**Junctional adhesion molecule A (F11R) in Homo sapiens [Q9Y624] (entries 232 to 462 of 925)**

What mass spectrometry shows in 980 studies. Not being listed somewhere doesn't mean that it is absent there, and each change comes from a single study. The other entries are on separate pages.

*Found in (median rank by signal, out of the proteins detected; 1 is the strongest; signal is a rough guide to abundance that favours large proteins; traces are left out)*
A-498 cells | #2000 of 7400 (1 study)
PC-3 cells | #1800 of 6400 (9 studies, middle half 1500 to 2100)
bronchial epithelial cells (Homo sapiens with Severe acute respiratory syndrome coronavirus 2) | #1700 of 5400 (1 study)
honeycomb cyst airway | #1400 of 3500 (1 study)
AML blasts | #1800 of 5800 (2 studies, 1200 to 2300)
endothelial cells | #1500 of 4300 (1 study)
IGROV1 cells | #1700 of 5200 (1 study)
blastocyst | #1800 of 5800 (1 study)
HPAC cells | #1100 of 2400 (3 studies, 1100 to 1400)
MDA-MB-468 cells | #1800 of 5600 (5 studies, 1400 to 2000)
craniopharyngioma | #1400 of 3600 (1 study)
head and neck squamous cell carcinoma tumor | #2300 of 9200 (1 study)
Caki-1 cells | #1400 of 3400 (1 study)
epithelium overlying fibroblastic foci | #1200 of 2500 (1 study)
breast | #1500 of 4200 (2 studies)
urinary bladder | #1300 of 3100 (2 studies, 630 to 2000)
EBC-1 cells | #1700 of 5000 (2 studies, 1100 to 2200)
MFM223 and MDA-MB-231 cells | #2000 of 6900 (1 study)
H9 embryonic stem cells | #1600 of 4600 (1 study)
CFPAC-1 cells | #1100 of 2200 (2 studies, 790 to 1400)
skull | #1700 of 5100 (1 study)
SCC13 cells | #1600 of 4400 (1 study)
DLD-1 cells | #1600 of 4200 (8 studies, middle half 970 to 1800)
nasal mucosa | #1500 of 4000 (1 study)
choroid plexus organoids | #1900 of 6300 (1 study)
H460 cells | #2000 of 6500 (1 study)
granulosa cells | #1600 of 4600 (2 studies, 1400 to 1800)
NCI-H1568 cells | #2000 of 7200 (1 study)
embryoid bodies | #2100 of 7200 (1 study)
Huh1 cells | #1900 of 5900 (2 studies, 1700 to 2000)
internal thoracic artery endothelial cells | #1300 of 3000 (1 study)
bronchial epithelial cells (Homo sapiens with Severe acute respiratory syndrome-related coronavirus) | #1800 of 5400 (1 study)
cervical squamous cell carcinoma cells | #1900 of 6300 (1 study)
mammary xenograft tumor (Homo sapiens with Mus musculus) | #2200 of 8100 (1 study)
HAP1 cells | #2100 of 7100 (11 studies, middle half 1400 to 2300)
hepatocyte spheroids | #1400 of 3400 (2 studies, 1000 to 1800)
A549 cells (Homo sapiens with Simian adenovirus Y25 with Severe acute respiratory syndrome coronavirus 2) | #2000 of 6400 (1 study)
breast cell lines | #1200 of 2300 (1 study)
SKOV3-IP1 cells | #2000 of 6300 (1 study)
macrophages | #1500 of 3900 (1 study)
PL45 cells | #1200 of 2500 (1 study)
vertebra | #1900 of 5700 (1 study)
kidney | #1600 of 3900 (5 studies, 880 to 2100)
NCI-H929 cells | #2300 of 8500 (1 study)
A549-hACE2 cells | #2100 of 6700 (1 study)
alveolar type 2 epithelial cells | #1300 of 2600 (1 study)
Ishikawa cells | #1800 of 5400 (2 studies, 1600 to 2000)
pancreatic islets | #1700 of 4700 (3 studies, 980 to 2000)
visceral adipose tissue | #1200 of 2400 (2 studies, 860 to 1600)
Flp-In T-REx 293 cells | #2300 of 8300 (1 study)
lung tumor | #1700 of 4700 (5 studies, 1400 to 1800)
blood neutrophils | #1600 of 3900 (8 studies, middle half 1100 to 2000)
pancreatic tumor epithelium | #1400 of 3200 (1 study)
A549-hACE2 cells (Homo sapiens with Severe acute respiratory syndrome coronavirus 2) | #2100 of 6700 (1 study)
diffuse intrinsic pontine glioma cells | #1600 of 4100 (1 study)
ChiPS4 cells | #1600 of 3900 (1 study)
H1299 cells | #2200 of 7300 (3 studies, 1200 to 4200)
GP2d cells | #2000 of 6200 (1 study)
LNCaP cells | #2000 of 6100 (6 studies, 510 to 3200)
intestinal epithelial cell monolayers | #1900 of 5500 (1 study)
SW620 cells | #2100 of 6700 (4 studies, 1900 to 2500)
SK-OV-3 cells | #1800 of 4800 (3 studies, 1700 to 2900)
LS180 cells | #2700 of 11000 (1 study)
liver | #1800 of 4800 (18 studies, middle half 1300 to 2200)
lung airway cells | #1000 of 1500 (1 study)
AMO-1 cells | #1900 of 5300 (1 study)
MCF7 and T47D cells | #2300 of 7400 (1 study)
BT-474 cells | #2000 of 6100 (3 studies, 1700 to 3800)
peripheral blood leukemia cells | #2000 of 5600 (3 studies, 1900 to 2400)
Huh7 cells (Homo sapiens with MERS coronavirus) | #2200 of 6900 (1 study)
soleus muscle | #2000 of 5800 (1 study)
stratum corneum | #1600 of 3500 (1 study)
thyroid | #1300 of 2200 (1 study)
NCI-H1975 cells | #2000 of 5500 (2 studies, 1400 to 2500)
CHLA-266 cells | #1400 of 2700 (1 study)
K562 cells | #2100 of 6100 (21 studies, middle half 1900 to 2500)
epidermis of skin equivalent | #1600 of 3700 (1 study)
pancreatic tumor | #2500 of 8200 (2 studies, 2400 to 2500)
sputum | #1100 of 1800 (2 studies, 480 to 1800)
OCI-Ly1 cells | #2400 of 7900 (1 study)
epithelial cells | #1500 of 2900 (1 study)
colorectal adenoma | #2000 of 5200 (2 studies, 1700 to 2200)
SW48 cells | #1600 of 3400 (1 study)
kidney cortex | #1900 of 4600 (2 studies, 1500 to 2300)
TEX cells | #2300 of 6800 (1 study)
aortic valve | #1700 of 3800 (1 study)
PL-21 cells | #2100 of 5700 (1 study)
HMy2.C1R cells | #2400 of 7700 (1 study)
iPSC-derived microglia | #2200 of 6500 (3 studies, 1800 to 2300)
iPSC-derived macrophages | #1900 of 4500 (4 studies, 1800 to 2500)
HepaRG cells | #1300 of 2300 (2 studies, 1200 to 1500)
NCI-H1650 cells | #1600 of 3300 (1 study)
epidermis | #1300 of 2200 (2 studies, 920 to 1700)
acute myeloid leukemia cells | #1800 of 4300 (1 study)
MelJuSo cells | #2300 of 6700 (1 study)
CD4+ T cells | #2500 of 7700 (2 studies, 2100 to 2900)
THP-1 cells | #2100 of 5500 (12 studies, middle half 1600 to 2800)
SEM cells | #2600 of 8100 (1 study)
pancreatic neuroendocrine neoplasm | #2400 of 7000 (1 study)
SK-BR-3 cells | #2100 of 5600 (3 studies, 1000 to 2400)
liver spheroids | #2200 of 5900 (1 study)
kidney tubulointerstitium | #2400 of 6800 (1 study)
HEK293 Flp-In cells | #2700 of 8400 (1 study)
MKN45 cells | #1400 of 2400 (1 study)
Panc-1 cells | #2400 of 6600 (5 studies, 1900 to 4900)
HLE-B3 cells | #2000 of 4600 (1 study)
MKN cells | #1400 of 2200 (1 study)
SK-HEP-1 cells | #1800 of 3600 (1 study)
KM12 cells | #2200 of 5500 (2 studies, 1900 to 2500)
peripheral blood leukocytes | #1900 of 4100 (1 study)
lentoid bodies | #2800 of 8700 (1 study)
urothelial tumor cells | #1800 of 3700 (1 study)
MUTZ-3 cells | #2000 of 4200 (1 study)
HEK293 cells | #2600 of 7100 (26 studies, middle half 2000 to 3700)
VM-Cub-1 cells | #1500 of 2400 (1 study)
T cells | #1900 of 4000 (1 study)
KBM-7 cells | #2700 of 7500 (1 study)
HPAF-II cells | #1600 of 2700 (3 studies, 1200 to 1700)
hepatocytes | #2000 of 4100 (7 studies, 1200 to 2300)
exocrine pancreas parenchyma | #1500 of 2500 (1 study)
gingival crevicular fluid (Homo sapiens with microbial community) | #1500 of 2500 (1 study)
carotid atherosclerotic plaque | #2100 of 4400 (1 study)
intermediate monocytes | #2000 of 4100 (1 study)
astrocytes (Homo sapiens with Human immunodeficiency virus 1 with Severe acute respiratory syndrome coronavirus 2) | #2300 of 5600 (1 study)
ileum | #1900 of 3500 (1 study)
adrenal gland | #2500 of 6300 (3 studies, 2400 to 2700)
melanoma | #2700 of 7300 (3 studies, 2200 to 5200)
cardiac microtissue | #1800 of 3300 (1 study)
T24 cells | #2800 of 7700 (2 studies)
pancreatic ductal adenocarcinoma xenograft (Homo sapiens with Mus musculus) | #1700 of 2800 (1 study)
HMC3 cells | #2800 of 8100 (2 studies, 1800 to 3800)
SW1710 cells | #1600 of 2500 (1 study)
AML cells | #2400 of 5800 (4 studies, 870 to 4100)
monocytes | #1700 of 2900 (4 studies, 1500 to 2300)
A549 cells (Homo sapiens with Influenza A virus) | #2700 of 7100 (4 studies, 2300 to 3100)
Hep3B2.1-7 cells | #2600 of 6600 (1 study)
neural stem cells | #2900 of 8400 (2 studies, 2000 to 3800)
WaGa cells (Homo sapiens with Merkel cell polyomavirus) | #2000 of 4000 (1 study)
PSN1 cells | #3000 of 8900 (1 study)
VCaP cells | #2600 of 6300 (2 studies, 1800 to 3300)
SK-MEL-28 cells | #3400 of 11000 (1 study)
iPS cells | #1900 of 3400 (5 studies, 780 to 2100)
Capan-2 cells | #1600 of 2400 (3 studies, 950 to 1700)
retinal pigment epithelium | #2700 of 7100 (1 study)
293T cells (Homo sapiens with Severe acute respiratory syndrome coronavirus 2) | #2800 of 7600 (1 study)
A549 cells | #2600 of 6400 (25 studies, middle half 2000 to 3400)
PeTa cells | #2000 of 3700 (1 study)
N/TERT keratinocytes | #2200 of 4700 (1 study)
293T cells | #2800 of 7600 (1 study)
chronic lymphocytic leukemia cells | #2100 of 4000 (2 studies, 1400 to 2800)
HPDE cells | #1600 of 2500 (1 study)
kidney organoids | #2000 of 3800 (2 studies, 1700 to 2300)
iPSC-derived neurons | #2700 of 6900 (3 studies, 1500 to 5100)
NCI-H2030 cells | #2500 of 5600 (2 studies, 1900 to 3100)
A549 cells (Homo sapiens with Human adenovirus C serotype 5) | #2500 of 5600 (1 study)
THP-1 macrophages | #2500 of 5500 (3 studies, 2100 to 2800)
Kasumi-1 cells | #2300 of 4500 (3 studies, 660 to 2800)
liver sinusoidal endothelial cells | #2800 of 6800 (1 study)
AsPC-1 cells | #2500 of 5300 (2 studies, 2400 to 2600)
SCaBER cells | #2500 of 5400 (1 study)
adipose tissue mast cells | #1900 of 3000 (1 study)
DAOY cells | #2600 of 5900 (2 studies, 2100 to 3200)
MOLM-13 cells | #2600 of 5800 (3 studies, 1100 to 2900)
astrocytes (Homo sapiens with Severe acute respiratory syndrome coronavirus 2) | #2600 of 5600 (1 study)
HEL92.1.7 cells | #2600 of 5800 (1 study)
SKM-1 cells | #2700 of 6000 (1 study)
prostate | #1700 of 2500 (3 studies, 800 to 2100)
SiHa cells (Homo sapiens with Human papillomavirus type 16) | #2200 of 3900 (1 study)
monocytes (Homo sapiens with Zika virus) | #1900 of 2800 (1 study)
heart left ventricle | #2900 of 6800 (2 studies, 2700 to 3000)
cultured cancer cells | #3200 of 8300 (1 study)
Flp-In 293 cells | #3100 of 7700 (1 study)
H226 cells | #2000 of 3100 (1 study)
T-REx-293 cells | #3000 of 7100 (2 studies, 2500 to 3400)
circulating osteoprogenitor cells | #1900 of 2900 (1 study)
renal proximal tubular epithelial cells (Homo sapiens with BK polyomavirus) | #3100 of 7500 (1 study)
iPSC-derived astrocytes (Homo sapiens with JC polyomavirus) | #3100 of 7600 (1 study)
renal proximal tubular epithelial cells | #3100 of 7500 (1 study)
HEK293T cells | #2800 of 6300 (25 studies, middle half 2400 to 3400)
EA.hy926 cells | #3100 of 7900 (2 studies, 2400 to 3900)
CD34+ bone marrow cells | #2300 of 4100 (1 study)
CD34+ hematopoietic stem/progenitor cells | #3000 of 7000 (1 study)
MCF7-TR cells | #2000 of 3100 (1 study)
HL-60 cells | #2700 of 5500 (4 studies, 1200 to 3900)
skin-derived mast cells | #2300 of 4100 (1 study)
A549-ACE2 cells | #2800 of 6000 (2 studies, 2100 to 3500)
HepAD38 cells | #2400 of 4400 (1 study)
bone marrow plasma cells | #1900 of 2800 (1 study)
interventricular septum | #2700 of 5400 (1 study)
urothelial tumoroids | #2200 of 3800 (1 study)
pleura | #2700 of 5500 (1 study)
glioblastoma | #3300 of 8300 (2 studies, 2300 to 4300)
OCI cells | #2000 of 2900 (1 study)
cultured breast cell line | #3100 of 6900 (1 study)
kidney tubular epithelial cells | #3500 of 9200 (1 study)
A549 cells (Homo sapiens with Severe acute respiratory syndrome coronavirus 2) | #2500 of 4500 (3 studies, 1900 to 3700)
KG-1a cells | #2900 of 6000 (1 study)
skin mast cells | #2000 of 2900 (1 study)
induced neurons | #3000 of 6500 (2 studies, 1500 to 4500)
iPSC-derived astrocytes | #3100 of 6800 (4 studies, 2200 to 4400)
iPSC-derived myoblasts | #2800 of 5700 (1 study)
Jurkat cells | #3300 of 7500 (3 studies, 2900 to 4100)
CD4+CCR6+ T cells | #2700 of 5000 (1 study)
A549-ACE2 cells (Homo sapiens with Severe acute respiratory syndrome coronavirus 2) | #2900 of 6000 (2 studies, 2400 to 3500)
patient-derived tumoroids | #3100 of 6600 (1 study)
cardiac organoids | #2700 of 5100 (2 studies, 1800 to 3600)
NALM-6 cells | #3400 of 8100 (1 study)
HSB-2 cells | #2200 of 3300 (1 study)
Ramos cells | #2900 of 5500 (4 studies, 2400 to 4700)
cancer cell lines | #3100 of 6600 (1 study)
OCI-AML2 cells | #2600 of 4400 (1 study)
HK-2 cells (Homo sapiens with Severe acute respiratory syndrome coronavirus 2) | #2600 of 4300 (1 study)
U937 cells | #3000 of 5800 (5 studies, 900 to 3800)
pancreatic stroma | #2900 of 5300 (1 study)
SET-2 cells | #3000 of 5900 (1 study)
PLB-985 cells | #3000 of 5900 (1 study)
UT-7 cells | #3000 of 5900 (1 study)
RC-K8 cells | #3500 of 7800 (1 study)
pancreatic cancer cells | #3000 of 5900 (2 studies, 1900 to 4200)
heart | #2600 of 4300 (2 studies, 2300 to 3000)
Mono-Mac-6 cells | #3100 of 6000 (1 study)
pelvis | #2900 of 5400 (1 study)
SK-MEL-2 cells | #3200 of 6600 (1 study)
MKL-1 cells (Homo sapiens with Merkel cell polyomavirus) | #2500 of 3900 (1 study)
ME-1 cells | #3100 of 5800 (1 study)
colorectal cancer organoids | #3300 of 6300 (2 studies, 2100 to 4400)
LNCaP AI cells | #3400 of 6700 (1 study)
MDA-MB-231 cells | #3100 of 5600 (13 studies, middle half 2300 to 3800)
T-ALL cells | #3600 of 7500 (1 study)
MM6 cells | #3200 of 5900 (1 study)
astrocytes | #3100 of 5600 (1 study)